## DYRK2 – Dual specificity tyrosine-phosphorylation-regulated kinase 2, Homo sapiens [Q92630]

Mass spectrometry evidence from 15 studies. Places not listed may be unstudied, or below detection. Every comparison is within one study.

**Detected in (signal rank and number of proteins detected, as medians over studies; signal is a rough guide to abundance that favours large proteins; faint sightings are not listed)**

* iPSC-derived dopaminergic neurons — no. 3600 of 8800 (1 study)
* Huh7 cells — no. 4500 of 6900 (1 study)
* D283 Med cells — no. 6100 of 9600 (1 study)

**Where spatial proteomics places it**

* nucleus — NCI-H1975 cells

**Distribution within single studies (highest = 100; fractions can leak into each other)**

* HCC1143 cells 100, MDA-MB-157 cells 67, CAL-51 cells 55, HCC38 cells 54, down to T47D cells 26
* TALL-104 cells 100, SUP-B15 cells 99, NALL-1 cells 95, P30-OHKUBO cells 92, down to BE-13 cells 28

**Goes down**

* gefitinib (48 h) vs untreated, both with control siRNA [human A431 epidermoid carcinoma cells]: 1.4x (n=3)
* doxycycline-induced AFG3L2 E408Q vs uninduced (DMSO) [human HEK cells with inducible His-tagged AFG3L2]: 1.7x (n=5)
* doxycycline-induced SPG7 E409Q vs uninduced (DMSO) [human HEK cells with inducible His-tagged SPG7]: 1.9x (n=5)
* Inflachromene (5 days) vs untreated [proliferative early-passage human IMR90 lung fibroblasts]: quantified only in untreated (n=3)
* erdafitinib-resistant vs parental [human JMSU1 bladder cancer cells]: 1.5x (n=3)

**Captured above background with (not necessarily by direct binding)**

* EGFP-MAST1 truncation mast27 pull-down vs EGFP alone [GFP-Trap pull-downs from human HEK293 cells overexpressing EGFP-tagged constructs]: quantified only in MAST1 trunc 27 (n=3)

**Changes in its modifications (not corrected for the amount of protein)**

* S48 phosphorylation (Q92630): 10% serum (10 min) vs untreated [human cardiac myocytes (HCM) in culture]: 1.8x lower (n=4)
* S48 phosphorylation (Q92630): 10% serum (10 min) vs untreated [human HaCaT cells]: 1.6x lower (n=4)
* S48 phosphorylation (Q92630): kinase-dead DYRK1A(K188R)-SFB vs wild-type DYRK1A-SFB overexpression [human RPE-1 retinal pigment epithelial cells]: 1.4x lower (n=4)
* Y382 phosphorylation (Q92630): 30 min anti-IgM stimulation vs unstimulated, both with DMSO solvent [human BL-2 Burkitt lymphoma cells]: 1.4x lower (n=2)
* Y382 phosphorylation (Q92630): imatinib vs untreated in K562 [human K562 chronic myeloid leukemia cells and their imatinib-resistant derivative ImR]: 1.9x lower (n=4)